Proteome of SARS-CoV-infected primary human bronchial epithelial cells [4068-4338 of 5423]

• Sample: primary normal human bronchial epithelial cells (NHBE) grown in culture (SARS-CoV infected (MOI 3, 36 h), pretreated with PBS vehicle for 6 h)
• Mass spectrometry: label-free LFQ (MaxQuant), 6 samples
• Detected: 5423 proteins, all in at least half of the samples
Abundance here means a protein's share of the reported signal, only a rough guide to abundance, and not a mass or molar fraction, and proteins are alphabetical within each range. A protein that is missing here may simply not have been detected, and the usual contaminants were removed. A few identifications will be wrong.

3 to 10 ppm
Protein AAR2 homolog (AAR2) [Q9Y312]; Alanine--tRNA ligase, mitochondrial (AARS2) [Q5JTZ9]; Phosphatidylserine lipase ABHD16A (ABHD16A) [O95870]; 1-acylglycerol-3-phosphate O-acyltransferase ABHD5 (ABHD5) [Q8WTS1]; Activator of basal transcription 1 (ABT1) [Q9ULW3]; Acyl-CoA-binding domain-containing protein 5 (ACBD5) [Q5T8D3]; Tartrate-resistant acid phosphatase type 5 (ACP5) [P13686]; Acylphosphatase-1 (ACYP1) [P07311]; Gamma-adducin (ADD3) [Q9UEY8]; Protein ELYS (AHCTF1) [Q8WYP5]; Adenosylhomocysteinase 3 (AHCYL2) [Q96HN2]; Axin interactor, dorsalization-associated protein (AIDA) [Q96BJ3]; Delta-aminolevulinic acid dehydratase (ALAD) [P13716]; Angiomotin-like protein 2 (AMOTL2) [Q9Y2J4]; Anaphase-promoting complex subunit 1 (ANAPC1) [Q9H1A4]; Ankyrin repeat domain-containing protein 22 (ANKRD22) [Q5VYY1]; Anthrax toxin receptor 2 (ANTXR2) [P58335]; Methylthioribulose-1-phosphate dehydratase (APIP) [Q96GX9]; Rho guanine nucleotide exchange factor 40 (ARHGEF40) [Q8TER5]; Tether containing UBX domain for GLUT4 (ASPSCR1) [Q9BZE9]; Probable phospholipid-transporting ATPase IIA (ATP9A) [O75110]; Galactosylgalactosylxylosylprotein 3-beta-glucuronosyltransferase 3 (B3GAT3) [O94766]; Beclin-1 (BECN1) [Q14457]; Bone morphogenetic protein receptor type-2 (BMPR2) [Q13873]; Zinc finger protein basonuclin-1 (BNC1) [Q01954]; Bromodomain-containing protein 2 (BRD2) [P25440]; TATA-binding protein-associated factor 172 (BTAF1) [O14981]; Ester hydrolase C11orf54 (C11orf54) [Q9H0W9].
Splicing factor Cactin (CACTIN) [Q8WUQ7]; Protein CASC3 (CASC3) [O15234]; Zinc finger protein castor homolog 1 (CASZ1) [Q86V15]; Coiled-coil domain-containing protein 8 (CCDC8) [Q9H0W5]; Serine/threonine-protein kinase MRCK alpha (CDC42BPA) [Q5VT25]; Cyclin-dependent kinase 5 (CDK5) [Q00535]; Charged multivesicular body protein 2b (CHMP2B) [Q9UQN3]; Charged multivesicular body protein 4c (CHMP4C) [Q96CF2]; Inhibitor of nuclear factor kappa-B kinase subunit alpha (CHUK) [O15111]; CDGSH iron-sulfur domain-containing protein 2 (CISD2) [Q8N5K1]; Calcium-activated chloride channel regulator 4 (CLCA4) [Q14CN2]; Ceroid-lipofuscinosis neuronal protein 6 (CLN6) [Q9NWW5]; Cap-specific mRNA (nucleoside-2'-O-)-methyltransferase 2 (CMTR2) [Q8IYT2]; CCR4-NOT transcription complex subunit 4 (CNOT4) [O95628]; Collagen alpha-1(XVIII) chain (COL18A1) [P39060]; COMM domain-containing protein 10 (COMMD10) [Q9Y6G5]; COMM domain-containing protein 5 (COMMD5) [Q9GZQ3]; Coronin-2A (CORO2A) [Q92828]; Copine-2 (CPNE2) [Q96FN4]; Death domain-containing protein CRADD (CRADD) [P78560]; Peroxisomal carnitine O-octanoyltransferase (CROT) [Q9UKG9]; Casein kinase I isoform gamma-1 (CSNK1G1) [Q9HCP0]; Di-N-acetylchitobiase (CTBS) [Q01459]; RNA polymerase-associated protein CTR9 homolog (CTR9) [Q6PD62]; Growth-regulated alpha protein (CXCL1) [P09341]; Dephospho-CoA kinase domain-containing protein (DCAKD) [Q8WVC6]; Discoidin, CUB and LCCL domain-containing protein 1 (DCBLD1) [Q8N8Z6]; L-xylulose reductase (DCXR) [Q7Z4W1].
Short-chain dehydrogenase/reductase 3 (DHRS3) [O75911]; 2-oxoadipate dehydrogenase complex component E1 (DHTKD1) [Q96HY7]; Deoxyribonuclease-2-alpha (DNASE2) [O00115]; Dynamin-binding protein (DNMBP) [Q6XZF7]; Deoxynucleotidyltransferase terminal-interacting protein 2 (DNTTIP2) [Q5QJE6]; Diphthine methyl ester synthase (DPH5) [Q9H2P9]; Probable rRNA-processing protein EBP2 (EBNA1BP2) [Q99848]; Ethylmalonyl-CoA decarboxylase (ECHDC1) [Q9NTX5]; Eukaryotic elongation factor 2 kinase (EEF2K) [O00418]; Eukaryotic translation initiation factor 4E transporter (EIF4ENIF1) [Q9NRA8]; Elongator complex protein 3 (ELP3) [Q9H9T3]; ER membrane protein complex subunit 10 (EMC10) [Q5UCC4]; Band 4.1-like protein 1 (EPB41L1) [Q9H4G0]; Receptor tyrosine-protein kinase erbB-2 (ERBB2) [P04626]; Receptor tyrosine-protein kinase erbB-3 (ERBB3) [P21860]; Espin (ESPN) [B1AK53]; Ecotropic viral integration site 5 protein homolog (EVI5) [O60447]; Exosome complex component RRP4 (EXOSC2) [Q13868]; Soluble lamin-associated protein of 75 kDa (FAM169A) [Q9Y6X4]; Protein FAM8A1 (FAM8A1) [Q9UBU6]; FERM, ARHGEF and pleckstrin domain-containing protein 2 (FARP2) [O94887]; RNA 2'-O-methyltransferase FBLL1 (FBLL1) [A6NHQ2]; F-box only protein 3 (FBXO3) [Q9UK99]; Tyrosine-protein kinase Fer (FER) [P16591]; Fermitin family homolog 2 (FERMT2) [Q96AC1]; Leucine-rich repeat transmembrane protein FLRT3 (FLRT3) [Q9NZU0]; Formin-like protein 2 (FMNL2) [Q96PY5]; Alpha-ketoglutarate-dependent dioxygenase FTO (FTO) [Q9C0B1].
Gem-associated protein 7 (GEMIN7) [Q9H840]; Glucose-induced degradation protein 8 homolog (GID8) [Q9NWU2]; GRB10-interacting GYF protein 1 (GIGYF1) [O75420]; Gap junction beta-2 protein (GJB2) [P29033]; GEM-interacting protein (GMIP) [Q9P107]; Nucleolar GTP-binding protein 2 (GNL2) [Q13823]; Golgi reassembly-stacking protein 1 (GORASP1) [Q9BQQ3]; GPI-anchor transamidase component GPAA1 (GPAA1) [O43292]; Probable glutathione peroxidase 8 (GPX8) [Q8TED1]; GRAM domain-containing protein 2B (GRAMD2B) [Q96HH9]; Grainyhead-like protein 1 homolog (GRHL1) [Q9NZI5]; Glutathione S-transferase C-terminal domain-containing protein (GSTCD) [Q8NEC7]; Maleylacetoacetate isomerase (GSTZ1) [O43708]; Transcription initiation factor IIE subunit beta (GTF2E2) [P29084]; General transcription factor 3C polypeptide 1 (GTF3C1) [Q12789]; Histidine--tRNA ligase, mitochondrial (HARS2) [P49590]; 5'-deoxynucleotidase HDDC2 (HDDC2) [Q7Z4H3]; 3'-5' exoribonuclease HELZ2 (HELZ2) [Q9BYK8]; HLA class I histocompatibility antigen, B alpha chain (HLA-B) [P01889]; Homer protein homolog 2 (HOMER2) [Q9NSB8]; 17-beta-hydroxysteroid dehydrogenase type 2 (HSD17B2) [P37059]; Integrator complex subunit 14 (INTS14) [Q96SY0]; Iron-responsive element-binding protein 2 (IREB2) [P48200]; Isochorismatase domain-containing protein 2 (ISOC2) [Q96AB3]; KN motif and ankyrin repeat domain-containing protein 1 (KANK1) [Q14678]; Uncharacterized protein KIAA0930 (KIAA0930) [Q6ICG6]; Kallikrein-12 (KLK12) [Q9UKR0]; EKC/KEOPS complex subunit LAGE3 (LAGE3) [Q14657].
Ragulator complex protein LAMTOR2 (LAMTOR2) [Q9Y2Q5]; Plastin-2 (LCP1) [P13796]; Lysosomal cobalamin transport escort protein LMBD1 (LMBRD1) [Q9NUN5]; Protein LRATD1 (LRATD1) [Q96KN4]; Putative RNA-binding protein Luc7-like 1 (LUC7L) [Q9NQ29]; Protein LZIC (LZIC) [Q8WZA0]; Mucosa-associated lymphoid tissue lymphoma translocation protein 1 (MALT1) [Q9UDY8]; Mannosyl-oligosaccharide 1,2-alpha-mannosidase IB (MAN1A2) [O60476]; E3 ubiquitin-protein ligase MARCHF5 (MARCHF5) [Q9NX47]; Methyl-CpG-binding domain protein 1 (MBD1) [Q9UIS9]; Acyl-coenzyme A thioesterase MBLAC2 (MBLAC2) [Q68D91]; Germinal-center associated nuclear protein (MCM3AP) [O60318]; Mediator of RNA polymerase II transcription subunit 1 (MED1) [Q15648]; tRNA N(3)-cytidine methyltransferase METTL2B (METTL2B/METTL2A) [Q6P1Q9]; Mid1-interacting protein 1 (MID1IP1) [Q9NPA3]; Malonyl-CoA decarboxylase, mitochondrial (MLYCD) [O95822]; MOB kinase activator 3A (MOB3A) [Q96BX8]; Large ribosomal subunit protein bL19m (MRPL19) [P49406]; Large ribosomal subunit protein bL32m (MRPL32) [Q9BYC8]; Small ribosomal subunit protein bS16m (MRPS16) [Q9Y3D3]; Cytochrome b (MT-CYB) [P00156]; Translation initiation factor IF-2, mitochondrial (MTIF2) [P46199]; Phosphatidylinositol-3,5-bisphosphate 3-phosphatase MTMR14 (MTMR14) [Q8NCE2]; Mucin-4 (MUC4) [Q99102]; Myosin light chain 6B (MYL6B) [P14649]; Condensin complex subunit 1 (NCAPD2) [Q15021]; Bifunctional heparan sulfate N-deacetylase/N-sulfotransferase 1 (NDST1) [P52848]; Complex I intermediate-associated protein 30, mitochondrial (NDUFAF1) [Q9Y375].
NADH dehydrogenase [ubiquinone] flavoprotein 2, mitochondrial (NDUFV2) [P19404]; Nestin (NES) [P48681]; NF-kappa-B inhibitor epsilon (NFKBIE) [O00221]; Neuroguidin (NGDN) [Q8NEJ9]; Nischarin (NISCH) [Q9Y2I1]; NLR family member X1 (NLRX1) [Q86UT6]; Nucleoside diphosphate kinase 6 (NME6) [O75414]; RNA-binding protein NOB1 (NOB1) [Q9ULX3]; Polynucleotide 5'-hydroxyl-kinase NOL9 (NOL9) [Q5SY16]; Protein N-terminal asparagine amidohydrolase (NTAN1) [Q96AB6]; N-terminal Xaa-Pro-Lys N-methyltransferase 1 (NTMT1) [Q9BV86]; NAD-capped RNA hydrolase NUDT12 (NUDT12) [Q9BQG2]; ORM1-like protein 3 (ORMDL3) [Q8N138]; Ubiquitin thioesterase OTUB2 (OTUB2) [Q96DC9]; Peptidyl-glycine alpha-amidating monooxygenase (PAM) [P19021]; Protein mono-ADP-ribosyltransferase PARP14 (PARP14) [Q460N5]; PDZ domain-containing protein 8 (PDZD8) [Q8NEN9]; Peroxisomal membrane protein PEX13 (PEX13) [Q92968]; Phosphorylated adapter RNA export protein (PHAX) [Q9H814]; PHD finger protein 6 (PHF6) [Q8IWS0]; Phosphorylase b kinase regulatory subunit beta (PHKB) [Q93100]; Cytosolic phospholipase A2 epsilon (PLA2G4E) [Q3MJ16]; Tissue-type plasminogen activator (PLAT) [P00750]; Pleckstrin homology domain-containing family F member 1 (PLEKHF1) [Q96S99]; Pleckstrin homology domain-containing family G member 5 (PLEKHG5) [O94827]; Plasminogen receptor (KT) (PLGRKT) [Q9HBL7]; Phospholipid scramblase 1 (PLSCR1) [O15162]; Patatin-like phospholipase domain-containing protein 2 (PNPLA2) [Q96AD5].
Nuclear envelope pore membrane protein POM 121C (POM121C/POM121B) [A8CG34]; Peptidyl-prolyl cis-trans isomerase C (PPIC) [P45877]; Inositol hexakisphosphate and diphosphoinositol-pentakisphosphate kinase 1 (PPIP5K1) [Q6PFW1]; Protoporphyrinogen oxidase (PPOX) [P50336]; Serine/threonine-protein phosphatase 2A catalytic subunit beta isoform (PPP2CB) [P62714]; Serine/threonine-protein phosphatase 2A 55 kDa regulatory subunit B delta isoform (PPP2R2D) [Q66LE6]; Protein arginine N-methyltransferase 3 (PRMT3) [O60678]; Prominin-2 (PROM2) [Q8N271]; U4/U6 small nuclear ribonucleoprotein Prp3 (PRPF3) [O43395]; Protein PRRC2B (PRRC2B) [Q5JSZ5]; Prostamide/prostaglandin F synthase (PRXL2B) [Q8TBF2]; PC4 and SFRS1-interacting protein (PSIP1) [O75475]; Proteasome subunit beta type-10 (PSMB10) [P40306]; N-acetyltaurine hydrolase (PTER) [Q96BW5]; Pumilio homolog 2 (PUM2) [Q8TB72]; Queuosine 5'-phosphate N-glycosylase/hydrolase (QNG1) [Q5T6V5]; Ras-related protein Rab-13 (RAB13) [P51153]; Ras-related protein Rab-23 (RAB23) [Q9ULC3]; Ras-related protein Rab-24 (RAB24) [Q969Q5]; RNA guanine-N7 methyltransferase activating subunit (RAMAC) [Q9BTL3]; Ras association domain-containing protein 7 (RASSF7) [Q02833]; Putative RNA-binding protein 15B (RBM15B) [Q8NDT2]; RNA-binding protein 33 (RBM33) [Q96EV2]; RNA binding motif protein, X-linked-like-1 (RBMXL1) [Q96E39]; RNA-binding protein with multiple splicing (RBPMS) [Q93062]; Rabenosyn-5 (RBSN) [Q9H1K0]; Transcription factor RelB (RELB) [Q01201]; RNA exonuclease 4 (REXO4) [Q9GZR2].
Ribosomal oxygenase 1 (RIOX1) [Q9H6W3]; E3 ubiquitin-protein ligase RNF123 (RNF123) [Q5XPI4]; E3 ubiquitin-protein ligase RNF167 (RNF167) [Q9H6Y7]; E3 ubiquitin-protein ligase RNF181 (RNF181) [Q9P0P0]; Ribose-5-phosphate isomerase (RPIA) [P49247]; Small ribosomal subunit protein eS4, Y isoform 1 (RPS4Y1) [P22090]; Ribosomal protein S6 kinase beta-1 (RPS6KB1) [P23443]; GTP-binding protein RAD (RRAD) [P55042]; RNA polymerase-associated protein RTF1 homolog (RTF1) [Q92541]; RUS family member 1 (RUSF1) [Q96GQ5]; RWD domain-containing protein 1 (RWDD1) [Q9H446]; Deoxynucleoside triphosphate triphosphohydrolase SAMHD1 (SAMHD1) [Q9Y3Z3]; SR-related and CTD-associated factor 4 (SCAF4) [O95104]; Selenocysteine lyase (SCLY) [Q96I15]; Splicing regulator SDE2 (SDE2) [Q6IQ49]; Succinate dehydrogenase cytochrome b560 subunit, mitochondrial (SDHC) [Q99643]; Epidermal retinol dehydrogenase 2 (SDR16C5) [Q8N3Y7]; Sentrin-specific protease 3 (SENP3) [Q9H4L4]; Septin-6 (SEPTIN6) [Q14141]; SH3 domain-binding glutamic acid-rich-like protein 2 (SH3BGRL2) [Q9UJC5]; Signal-induced proliferation-associated protein 1 (SIPA1) [Q96FS4]; Sialin (SLC17A5) [Q9NRA2]; Solute carrier family 2, facilitated glucose transporter member 6 (SLC2A6) [Q9UGQ3]; UDP-galactose translocator (SLC35A2) [P78381]; Solute carrier family 38 member 10 (SLC38A10) [Q9HBR0]; Mothers against decapentaplegic homolog 4 (SMAD4) [Q13485]; Structural maintenance of chromosomes protein 4 (SMC4) [Q9NTJ3]; N-lysine methyltransferase SMYD2 (SMYD2) [Q9NRG4].
Sorting nexin-7 (SNX7) [Q9UNH6]; Nuclear autoantigen Sp-100 (SP100) [P23497]; Sperm-associated antigen 7 (SPAG7) [O75391]; Protein spinster homolog 1 (SPNS1) [Q9H2V7]; SPRY domain-containing protein 4 (SPRYD4) [Q8WW59]; StAR-related lipid transfer protein 13 (STARD13) [Q9Y3M8]; Stromal interaction molecule 2 (STIM2) [Q9P246]; Serine/threonine-protein kinase 17B (STK17B) [O94768]; Serine/threonine-protein kinase 25 (STK25) [O00506]; SURP and G-patch domain-containing protein 2 (SUGP2) [Q8IX01]; Tectonin beta-propeller repeat-containing protein 1 (TECPR1) [Q7Z6L1]; Transcription factor AP-2-alpha (TFAP2A) [P05549]; tRNA (32-2'-O)-methyltransferase regulator THADA (THADA) [Q6YHU6]; Protein THEM6 (THEM6) [Q8WUY1]; THO complex subunit 5 (THOC5) [Q13769]; THO complex subunit 7 (THOC7) [Q6I9Y2]; Thymocyte nuclear protein 1 (THYN1) [Q9P016]; TLE family member 5 (TLE5) [Q08117]; Transmembrane protein 102 (TMEM102) [Q8N9M5]; Mechanosensitive cation channel TMEM63B (TMEM63B) [Q5T3F8]; Tumor necrosis factor receptor superfamily member 10B (TNFRSF10B) [O14763]; Trinucleotide repeat-containing gene 6B protein (TNRC6B) [Q9UPQ9]; Tensin-3 (TNS3) [Q68CZ2]; Apoptosis-stimulating of p53 protein 2 (TP53BP2) [Q13625]; Trafficking protein particle complex subunit 13 (TRAPPC13) [A5PLN9]; E3 ubiquitin-protein ligase TRIM33 (TRIM33) [Q9UPN9]; E3 ubiquitin-protein ligase TRIM65 (TRIM65) [Q6PJ69]; tRNA (guanine(10)-N(2))-methyltransferase TRMT11 (TRMT11) [Q7Z4G4].
tRNA 2'-phosphotransferase 1 (TRPT1) [Q86TN4]; Ubiquitin-conjugating enzyme E2 E2 (UBE2E2) [Q96LR5]; Ubiquitin-protein ligase E3B (UBE3B) [Q7Z3V4]; Protein unc-119 homolog B (UNC119B) [A6NIH7]; Protein unc-13 homolog B (UNC13B) [O14795]; Protein unc-13 homolog D (UNC13D) [Q70J99]; Vacuole membrane protein 1 (VMP1) [Q96GC9]; Serine/threonine-protein kinase VRK1 (VRK1) [Q99986]; Wings apart-like protein homolog (WAPL) [Q7Z5K2]; Protein KIBRA (WWC1) [Q8IX03]; YEATS domain-containing protein 4 (YEATS4) [O95619]; Threonylcarbamoyl-AMP synthase (YRDC) [Q86U90]; AN1-type zinc finger protein 6 (ZFAND6) [Q6FIF0]; Zinc finger MYM-type protein 2 (ZMYM2) [Q9UBW7]; Zinc finger protein 330 (ZNF330) [Q9Y3S2]; Zinc finger protein 687 (ZNF687) [Q8N1G0]; Zinc-regulated GTPase metalloprotein activator 1E (ZNG1E/ZNG1A/ZNG1C/…) [Q5RIA9]; Zinc finger SWIM domain-containing protein 8 (ZSWIM8) [A7E2V4]; Zinc finger ZZ-type and EF-hand domain-containing protein 1 (ZZEF1) [O43149].